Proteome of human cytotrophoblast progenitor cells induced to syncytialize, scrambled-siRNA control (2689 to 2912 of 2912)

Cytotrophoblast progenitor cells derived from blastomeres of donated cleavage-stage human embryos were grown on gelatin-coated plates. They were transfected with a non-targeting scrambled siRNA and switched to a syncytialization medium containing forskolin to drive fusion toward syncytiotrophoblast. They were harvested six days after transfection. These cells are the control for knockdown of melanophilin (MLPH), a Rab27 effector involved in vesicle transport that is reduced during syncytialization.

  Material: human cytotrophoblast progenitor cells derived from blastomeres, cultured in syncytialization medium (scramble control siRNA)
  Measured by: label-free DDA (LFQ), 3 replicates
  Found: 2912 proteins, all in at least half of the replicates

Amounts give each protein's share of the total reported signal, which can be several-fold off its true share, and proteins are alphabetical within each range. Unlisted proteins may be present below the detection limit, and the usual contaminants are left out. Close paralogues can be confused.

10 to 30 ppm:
  ABCB6
  ABR
  AGPAT3
  ALDH1A3
  ARFGEF2
  ARHGAP35
  ARHGEF10
  ARMC9
  ARMCX1
  ARMCX2
  ASH2L
  ATG5
  ATP5PB
  BST1
  BUD31
  BYSL
  CAMK2G
  CBL
  CDC42EP4
  CDCP1
  CELF1
  CELF2
  CENPV
  CERT1
  CFAP20
  CISD2
  CLASP1
  CLPP
  COMMD2
  COMMD3
  COX7A2L
  CPS1
  CPZ
  CTH
  CTPS2
  CUX1
  CYB5R2
  CYP20A1
  DCAF7
  DCTN5
  DNAJA3
  DTNBP1
  DTX3L
  EARS2
  EEF1E1
  EFL1
  EHD4
  EIF2D
  EPS15
  EXOG
  FBXO22
  FBXO7
  FHIP2A
  FHOD1
  GAK
  GAR1
  GM2A
  GOLGA4
  GOLGA5
  GPSM1
  GRSF1
  GSK3A
  GTF2F2
  GXYLT1
  HIP1
  HSPA13
  HSPA14
  HSPB8
  HSPBP1
  IL18
  INPPL1
  ITSN1
  KCMF1
  KIAA0319L
  KIF2A
  KLC2
  KSR1
  KYNU
  LAS1L
  LUC7L
  LYAR
  MAP4K4
  MAPKAPK2
  MCM2
  MCM4
  MCM5
  MCM6
  MECP2
  MINDY3
  MPZL1
  MRPL48
  MRPL55
  MRPS34
  MRPS5
  MRPS7
  MTMR9
  MTOR
  MVB12A
  NAXD
  NFIC
  NIFK
  NOMO2/NOMO3
  NUDT1
  NUDT3
  NUP188
  ODR4
  P2RX4
  P4HTM
  PAF1
  PANK4
  PANX1
  PARP14
  PAWR
  PCYOX1L
  PDE6D
  PDLIM2
  PDS5A
  PEX14
  PGGT1B
  PIP4K2C
  PLD1
  PLRG1
  PNPO
  POP1
  PPFIA1
  PPP1R12C
  PPP2R5C
  PRPF3
  PRPF4
  PSMF1
  PSMG2
  PTBP3
  PTDSS2
  PTPN9
  PUM3
  PUS1
  QRICH1
  RAB11FIP5
  RAB22A
  RAB27A
  RARS2
  RBM10
  RILPL1
  RINT1
  RNMT
  ROR2
  RP2
  RPL26L1
  RPP30
  RTN2
  RTRAF
  SCFD2
  SCRN3
  SDAD1
  SEC61G
  SELENOH
  SETD3
  SH3BP4
  SH3KBP1
  SLC2A3/SLC2A14
  SLC33A1
  SMAD1/SMAD5
  SMARCA4/SMARCA2
  SMARCE1
  SMPD4
  SNU13
  SNX4
  SPPL2A
  SPTLC2
  STK38
  TACO1
  TAOK3/TAOK1
  TATDN1
  TBC1D17
  TBC1D4
  TBCE
  TCF25
  TEX264
  TFCP2
  THOC2
  TMEM35A
  TNS1
  TRIP13
  TSSC4
  TTC38
  TUBGCP2
  TXNIP
  UBE2G1
  UBE2J1
  UBXN7
  USP24
  UTP14A
  VPS28
  VPS53
  WDR37
  WDR41
  WDR44
  XPO5
  YPEL5
  ZC3H7B
  ZNF428

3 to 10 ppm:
  AKT2
  BAG5
  CAND2
  DPCD
  ELP3
  GGT7
  JMJD6
  LEMD3
  LPCAT2
  MTFR1L
  NELFCD
  NOC3L
  OXA1L
  SIN3A
  TAB1
  TBC1D2B
  TBCK
  THUMPD3
  TSR1
  UBE4B
  UBQLN4
  VPS36
  ZCCHC3